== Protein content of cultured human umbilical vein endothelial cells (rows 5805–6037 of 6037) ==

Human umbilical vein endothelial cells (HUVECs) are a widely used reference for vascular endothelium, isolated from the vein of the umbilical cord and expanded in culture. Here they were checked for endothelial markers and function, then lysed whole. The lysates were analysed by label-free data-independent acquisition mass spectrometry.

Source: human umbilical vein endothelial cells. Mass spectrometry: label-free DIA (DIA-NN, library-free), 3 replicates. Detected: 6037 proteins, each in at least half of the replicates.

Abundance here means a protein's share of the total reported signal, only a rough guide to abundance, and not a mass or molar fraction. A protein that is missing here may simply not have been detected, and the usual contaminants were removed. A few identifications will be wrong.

5805. IRF7 – Interferon regulatory factor 7: 2.1 ppm
5806. USP53 – Ubiquitin carboxyl-terminal hydrolase 53: 2.1 ppm
5807. EVA1A – Protein eva-1 homolog A: 2.1 ppm
5808. ARL6IP1 – ADP-ribosylation factor-like protein 6-interacting protein 1: 2.1 ppm
5809. CDKL5/PRKD3/PRKD1/… – Cyclin-dependent kinase-like 5: 2.1 ppm
5810. ZRSR2P1/ZRSR2 – U2 small nuclear ribonucleoprotein auxiliary factor 35 kDa subunit-related protein 1: 2.1 ppm
5811. SLC37A3 – Sugar phosphate exchanger 3: 2.1 ppm
5812. MIGA1 – Mitoguardin 1: 2.1 ppm
5813. GRAMD1B/GRAMD1A – Protein Aster-B: 2 ppm
5814. NUDT15 – Nucleotide triphosphate diphosphatase NUDT15: 2 ppm
5815. TFPT – TCF3 fusion partner: 2 ppm
5816. ENTPD5 – Nucleoside diphosphate phosphatase ENTPD5: 2 ppm
5817. SFXN4 – Sideroflexin-4: 2 ppm
5818. MEF2D – Myocyte-specific enhancer factor 2D: 2 ppm
5819. VPS13B – Intermembrane lipid transfer protein VPS13B: 2 ppm
5820. TNIP1 – TNFAIP3-interacting protein 1: 2 ppm
5821. AFG1L – AFG1-like ATPase: 2 ppm
5822. RAD54L2 – Helicase ARIP4: 2 ppm
5823. RYBP – RING1 and YY1-binding protein: 2 ppm
5824. NF1 – Neurofibromin: 1.9 ppm
5825. DPP8 – Dipeptidyl peptidase 8: 1.9 ppm
5826. PBLD – Phenazine biosynthesis-like domain-containing protein: 1.9 ppm
5827. ZNHIT6 – Box C/D snoRNA protein 1: 1.9 ppm
5828. MKLN1 – Muskelin: 1.9 ppm
5829. NDOR1 – NADPH-dependent diflavin oxidoreductase 1: 1.9 ppm
5830. CLEC16A – Protein CLEC16A: 1.9 ppm
5831. TBC1D1 – TBC1 domain family member 1: 1.9 ppm
5832. FARP2 – FERM, ARHGEF and pleckstrin domain-containing protein 2: 1.9 ppm
5833. CCNL2 – Cyclin-L2: 1.9 ppm
5834. P4HA3 – Prolyl 4-hydroxylase subunit alpha-3: 1.9 ppm
5835. TBC1D31 – TBC1 domain family member 31: 1.9 ppm
5836. PPP1R3D – Protein phosphatase 1 regulatory subunit 3D: 1.9 ppm
5837. GTF2A1 – Transcription initiation factor IIA subunit 1: 1.9 ppm
5838. DENND4B – DENN domain-containing protein 4B: 1.9 ppm
5839. PHKA1 – Phosphorylase b kinase regulatory subunit alpha, skeletal muscle isoform: 1.8 ppm
5840. TBC1D22B – TBC1 domain family member 22B: 1.8 ppm
5841. REXO4 – RNA exonuclease 4: 1.8 ppm
5842. CCND3 – G1/S-specific cyclin-D3: 1.8 ppm
5843. POLR3H – DNA-directed RNA polymerase III subunit RPC8: 1.8 ppm
5844. CASP2 – Caspase-2: 1.8 ppm
5845. FLCN – Folliculin: 1.8 ppm
5846. LRP5 – Low-density lipoprotein receptor-related protein 5: 1.8 ppm
5847. SLC4A2 – Anion exchange protein 2: 1.8 ppm
5848. NBEA – Neurobeachin: 1.8 ppm
5849. POLR2L – DNA-directed RNA polymerases I, II, and III subunit RPABC5: 1.8 ppm
5850. ANKIB1 – Ankyrin repeat and IBR domain-containing protein 1: 1.8 ppm
5851. ATXN1L – Ataxin-1-like: 1.8 ppm
5852. PLCD3 – 1-phosphatidylinositol 4,5-bisphosphate phosphodiesterase delta-3: 1.8 ppm
5853. LIN9 – Protein lin-9 homolog: 1.8 ppm
5854. NDE1 – Nuclear distribution protein nudE homolog 1: 1.8 ppm
5855. MICU3 – Calcium uptake protein 3, mitochondrial: 1.8 ppm
5856. DPY19L4 – Probable C-mannosyltransferase DPY19L4: 1.8 ppm
5857. FLYWCH2 – FLYWCH family member 2: 1.7 ppm
5858. APH1A – Gamma-secretase subunit APH-1A: 1.7 ppm
5859. MAF1 – Repressor of RNA polymerase III transcription MAF1 homolog: 1.7 ppm
5860. ABCA1 – Phospholipid-transporting ATPase ABCA1: 1.7 ppm
5861. EIF2AK3 – Eukaryotic translation initiation factor 2-alpha kinase 3: 1.7 ppm
5862. MGAT4A – Alpha-1,3-mannosyl-glycoprotein 4-beta-N-acetylglucosaminyltransferase A: 1.7 ppm
5863. AP4E1 – AP-4 complex subunit epsilon-1: 1.7 ppm
5864. GPATCH1 – G patch domain-containing protein 1: 1.7 ppm
5865. PTRHD1 – Putative peptidyl-tRNA hydrolase PTRHD1: 1.7 ppm
5866. COX16 – Cytochrome c oxidase assembly protein COX16 homolog, mitochondrial: 1.7 ppm
5867. PHF12 – PHD finger protein 12: 1.7 ppm
5868. LPA – Apolipoprotein(a): 1.7 ppm
5869. CHD6 – Chromodomain-helicase-DNA-binding protein 6: 1.7 ppm
5870. ARK2N – Protein ARK2N: 1.7 ppm
5871. ANGEL2 – Protein angel homolog 2: 1.6 ppm
5872. LETMD1 – LETM1 domain-containing protein 1: 1.6 ppm
5873. SRXN1 – Sulfiredoxin-1: 1.6 ppm
5874. CTNNAL1 – Alpha-catulin: 1.6 ppm
5875. IFT57 – Intraflagellar transport protein 57 homolog: 1.6 ppm
5876. PINX1 – PIN2/TERF1-interacting telomerase inhibitor 1: 1.6 ppm
5877. ALKBH8 – tRNA (carboxymethyluridine(34)-5-O)-methyltransferase ALKBH8: 1.6 ppm
5878. WWP1 – NEDD4-like E3 ubiquitin-protein ligase WWP1: 1.6 ppm
5879. MASTL – Serine/threonine-protein kinase greatwall: 1.6 ppm
5880. ERCC6 – DNA excision repair protein ERCC-6: 1.6 ppm
5881. ABL1 – Tyrosine-protein kinase ABL1: 1.6 ppm
5882. TTK – Dual specificity protein kinase TTK: 1.6 ppm
5883. ZDHHC24 – Probable palmitoyltransferase ZDHHC24: 1.6 ppm
5884. XPR1 – Solute carrier family 53 member 1: 1.6 ppm
5885. MBIP – MAP3K12-binding inhibitory protein 1: 1.6 ppm
5886. HMGCR – 3-hydroxy-3-methylglutaryl-coenzyme A reductase: 1.6 ppm
5887. JADE3 – Protein Jade-3: 1.6 ppm
5888. CCDC77 – Coiled-coil domain-containing protein 77: 1.6 ppm
5889. ESRRA – Steroid hormone receptor ERR1: 1.6 ppm
5890. NUCKS1 – Nuclear ubiquitous casein and cyclin-dependent kinase substrate 1: 1.6 ppm
5891. PCNX3 – Pecanex-like protein 3: 1.6 ppm
5892. B3GNT2 – N-acetyllactosaminide beta-1,3-N-acetylglucosaminyltransferase 2: 1.6 ppm
5893. S100A8 – Protein S100-A8: 1.6 ppm
5894. RNF121 – E3 ubiquitin ligase RNF121: 1.5 ppm
5895. CDK8 – Cyclin-dependent kinase 8: 1.5 ppm
5896. PGAP6 – Post-GPI attachment to proteins factor 6: 1.5 ppm
5897. FAM53C – Protein FAM53C: 1.5 ppm
5898. NOTCH2 – Neurogenic locus notch homolog protein 2: 1.5 ppm
5899. TCP11L1 – T-complex protein 11-like protein 1: 1.5 ppm
5900. CBLB – E3 ubiquitin-protein ligase CBL-B: 1.5 ppm
5901. TMEM63A – Mechanosensitive cation channel TMEM63A: 1.5 ppm
5902. POGK – Pogo transposable element with KRAB domain: 1.5 ppm
5903. WDR54 – WD repeat-containing protein 54: 1.5 ppm
5904. UQCC3 – Ubiquinol-cytochrome-c reductase complex assembly factor 3: 1.5 ppm
5905. UBE3B – Ubiquitin-protein ligase E3B: 1.5 ppm
5906. THG1L – Probable tRNA(His) guanylyltransferase: 1.5 ppm
5907. ATL1 – Atlastin-1: 1.5 ppm
5908. KAT5 – Histone acetyltransferase KAT5: 1.4 ppm
5909. TXLNG – Gamma-taxilin: 1.4 ppm
5910. PIBF1 – Progesterone-induced-blocking factor 1: 1.4 ppm
5911. CCDC59 – Thyroid transcription factor 1-associated protein 26: 1.4 ppm
5912. HAUS8 – HAUS augmin-like complex subunit 8: 1.4 ppm
5913. COMMD7 – COMM domain-containing protein 7: 1.4 ppm
5914. SENP2 – Sentrin-specific protease 2: 1.4 ppm
5915. FBXW8 – F-box/WD repeat-containing protein 8: 1.4 ppm
5916. ANGPTL2 – Angiopoietin-related protein 2: 1.4 ppm
5917. TM2D3 – TM2 domain-containing protein 3: 1.4 ppm
5918. SLC7A6OS – Probable RNA polymerase II nuclear localization protein SLC7A6OS: 1.4 ppm
5919. BAG4 – BAG family molecular chaperone regulator 4: 1.4 ppm
5920. CRY2 – Cryptochrome-2: 1.3 ppm
5921. CXXC1 – CXXC-type zinc finger protein 1: 1.3 ppm
5922. ST3GAL2 – CMP-N-acetylneuraminate-beta-galactosamide-alpha-2,3-sialyltransferase 2: 1.3 ppm
5923. WHR1 – Winged helix repair factor 1: 1.3 ppm
5924. ANKRD11 – Ankyrin repeat domain-containing protein 11: 1.3 ppm
5925. HECA – Headcase protein homolog: 1.3 ppm
5926. GIMAP5 – GTPase IMAP family member 5: 1.3 ppm
5927. ATP8B2 – Phospholipid-transporting ATPase ID: 1.3 ppm
5928. ATAD2B – ATPase family AAA domain-containing protein 2B: 1.3 ppm
5929. COP1 – E3 ubiquitin-protein ligase COP1: 1.3 ppm
5930. RBM24/RBM38 – RNA-binding protein 24: 1.3 ppm
5931. TFDP1 – Transcription factor Dp-1: 1.3 ppm
5932. GRK6 – G protein-coupled receptor kinase 6: 1.3 ppm
5933. SGF29 – SAGA-associated factor 29: 1.3 ppm
5934. AP1AR – AP-1 complex-associated regulatory protein: 1.3 ppm
5935. PYROXD2 – Pyridine nucleotide-disulfide oxidoreductase domain-containing protein 2: 1.3 ppm
5936. ANLN – Anillin: 1.2 ppm
5937. PFKFB3 – 6-phosphofructo-2-kinase/fructose-2,6-bisphosphatase 3: 1.2 ppm
5938. PABPC3 – Polyadenylate-binding protein 3: 1.2 ppm
5939. EVI5 – Ecotropic viral integration site 5 protein homolog: 1.2 ppm
5940. SLC44A3 – Choline transporter-like protein 3: 1.2 ppm
5941. PEX13 – Peroxisomal membrane protein PEX13: 1.2 ppm
5942. ELP4 – Elongator complex protein 4: 1.2 ppm
5943. WASF1 – Actin-binding protein WASF1: 1.2 ppm
5944. ASRGL1 – Isoaspartyl peptidase/L-asparaginase: 1.2 ppm
5945. SNX13 – Sorting nexin-13: 1.2 ppm
5946. SLC25A21 – Mitochondrial 2-oxodicarboxylate carrier: 1.2 ppm
5947. MLX – Max-like protein X: 1.2 ppm
5948. COQ10B – Coenzyme Q-binding protein COQ10 homolog B, mitochondrial: 1.2 ppm
5949. SLC20A1 – Sodium-dependent phosphate transporter 1: 1.2 ppm
5950. PLEKHG4 – Puratrophin-1: 1.2 ppm
5951. PHACTR2 – Phosphatase and actin regulator 2: 1.2 ppm
5952. NUDT18 – 8-oxo-dGDP phosphatase NUDT18: 1.2 ppm
5953. ATF6 – Cyclic AMP-dependent transcription factor ATF-6 alpha: 1.1 ppm
5954. TMCC1 – Transmembrane and coiled-coil domains protein 1: 1.1 ppm
5955. C2CD3 – C2 domain-containing protein 3: 1.1 ppm
5956. STK35 – Serine/threonine-protein kinase 35: 1.1 ppm
5957. ADPRM – Manganese-dependent ADP-ribose/CDP-alcohol diphosphatase: 1.1 ppm
5958. MTBP – Mdm2-binding protein: 1.1 ppm
5959. SELENOS – Selenoprotein S: 1.1 ppm
5960. LMF1 – Lipase maturation factor 1: 1.1 ppm
5961. ANKRD13D/ANKRD13A – Ankyrin repeat domain-containing protein 13D: 1.1 ppm
5962. FAM111A – Serine protease FAM111A: 1.1 ppm
5963. PATZ1 – POZ-, AT hook-, and zinc finger-containing protein 1: 1.1 ppm
5964. MID1 – E3 ubiquitin-protein ligase Midline-1: 1.1 ppm
5965. USP35 – Ubiquitin carboxyl-terminal hydrolase 35: 1.1 ppm
5966. GHDC – GH3 domain-containing protein: 1.1 ppm
5967. NCAPG2 – Condensin-2 complex subunit G2: 1.1 ppm
5968. KIFC1 – Kinesin-like protein KIFC1: 1.1 ppm
5969. EAPP – E2F-associated phosphoprotein: 1.1 ppm
5970. CCDC82 – Coiled-coil domain-containing protein 82: 1.1 ppm
5971. ZMIZ1 – Zinc finger MIZ domain-containing protein 1: 1.1 ppm
5972. CAPN15 – Calpain-15: 1.1 ppm
5973. DYNLL2 – Dynein light chain 2, cytoplasmic: 1 ppm
5974. CYP27A1 – Sterol 26-hydroxylase, mitochondrial: 1 ppm
5975. FER – Tyrosine-protein kinase Fer: 1 ppm
5976. DSTYK – Dual serine/threonine and tyrosine protein kinase: 1 ppm
5977. IBTK – Inhibitor of Bruton tyrosine kinase: 1 ppm
5978. MCRS1 – Microspherule protein 1: 1 ppm
5979. IL36G – Interleukin-36 gamma: 1 ppm
5980. CCDC43 – Coiled-coil domain-containing protein 43: 1 ppm
5981. BTBD2 – BTB/POZ domain-containing protein 2: 1 ppm
5982. DNAJB9 – DnaJ homolog subfamily B member 9: 0.99 ppm
5983. MAP3K6 – Mitogen-activated protein kinase kinase kinase 6: 0.99 ppm
5984. PIP5K1A – Phosphatidylinositol 4-phosphate 5-kinase type-1 alpha: 0.98 ppm
5985. MTSS2 – Protein MTSS 2: 0.97 ppm
5986. NTAQ1 – Protein N-terminal glutamine amidohydrolase: 0.96 ppm
5987. UTP11 – Probable U3 small nucleolar RNA-associated protein 11: 0.96 ppm
5988. CHST12 – Carbohydrate sulfotransferase 12: 0.95 ppm
5989. ESS2 – Splicing factor ESS-2 homolog: 0.95 ppm
5990. WDR81 – WD repeat-containing protein 81: 0.95 ppm
5991. ERF – ETS domain-containing transcription factor ERF: 0.94 ppm
5992. GPAT3/GPAT4 – Glycerol-3-phosphate acyltransferase 3: 0.94 ppm
5993. SDK2 – Protein sidekick-2: 0.94 ppm
5994. TAX1BP1 – Tax1-binding protein 1: 0.93 ppm
5995. BACH1 – Transcription regulator protein BACH1: 0.93 ppm
5996. SLC36A1 – Proton-coupled amino acid transporter 1: 0.92 ppm
5997. RSRC2 – Arginine/serine-rich coiled-coil protein 2: 0.92 ppm
5998. SMYD4 – Protein-lysine N-methyltransferase SMYD4: 0.91 ppm
5999. SMG5 – Nonsense-mediated mRNA decay factor SMG5: 0.91 ppm
6000. DCTN3 – Dynactin subunit 3: 0.91 ppm
6001. CSRP2 – Cysteine and glycine-rich protein 2: 0.91 ppm
6002. ZBTB10 – Zinc finger and BTB domain-containing protein 10: 0.9 ppm
6003. ATF1 – Cyclic AMP-dependent transcription factor ATF-1: 0.89 ppm
6004. APOL3 – Apolipoprotein L3: 0.89 ppm
6005. YIPF6 – Protein YIPF6: 0.87 ppm
6006. PRMT7 – Protein arginine N-methyltransferase 7: 0.87 ppm
6007. IQCJ-SCHIP1/SCHIP1 – IQCJ-SCHIP1 readthrough transcript protein: 0.86 ppm
6008. SUCO – SUN domain-containing ossification factor: 0.84 ppm
6009. SMIM20 – Small integral membrane protein 20: 0.83 ppm
6010. VPS54 – Vacuolar protein sorting-associated protein 54: 0.82 ppm
6011. ORC1 – Origin recognition complex subunit 1: 0.79 ppm
6012. ZC3H18 – Zinc finger CCCH domain-containing protein 18: 0.77 ppm
6013. PACSIN1 – Protein kinase C and casein kinase substrate in neurons protein 1: 0.76 ppm
6014. ENC1 – Ectoderm-neural cortex protein 1: 0.73 ppm
6015. MAP4K3 – Mitogen-activated protein kinase kinase kinase kinase 3: 0.73 ppm
6016. CADPS2 – Calcium-dependent secretion activator 2: 0.72 ppm
6017. KAT6A – Histone acetyltransferase KAT6A: 0.69 ppm
6018. SLC43A2 – Large neutral amino acids transporter small subunit 4: 0.69 ppm
6019. SAT2 – Thialysine N-epsilon-acetyltransferase: 0.69 ppm
6020. XKR8 – XK-related protein 8: 0.69 ppm
6021. TMEM101 – Transmembrane protein 101: 0.68 ppm
6022. MYORG – Myogenesis-regulating glycosidase: 0.67 ppm
6023. C18orf21 – UPF0711 protein C18orf21: 0.67 ppm
6024. INO80B – INO80 complex subunit B: 0.65 ppm
6025. KIAA0930 – Uncharacterized protein KIAA0930: 0.64 ppm
6026. SECISBP2 – Selenocysteine insertion sequence-binding protein 2: 0.63 ppm
6027. PDE4D – 3',5'-cyclic-AMP phosphodiesterase 4D: 0.61 ppm
6028. SKA1 – SKA complex subunit 1: 0.6 ppm
6029. C6orf120 – UPF0669 protein C6orf120: 0.58 ppm
6030. EPAS1 – Endothelial PAS domain-containing protein 1: 0.56 ppm
6031. SLC39A7 – Zinc transporter SLC39A7: 0.56 ppm
6032. PDE3A – cGMP-inhibited 3',5'-cyclic phosphodiesterase 3A: 0.56 ppm
6033. MIB1 – E3 ubiquitin-protein ligase MIB1: 0.54 ppm
6034. APBA3 – Amyloid-beta A4 precursor protein-binding family A member 3: 0.54 ppm
6035. ICE1 – Little elongation complex subunit 1: 0.49 ppm
6036. TEPSIN – AP-4 complex accessory subunit Tepsin: 0.47 ppm
6037. RHBDD3 – Rhomboid domain-containing protein 3: 0.45 ppm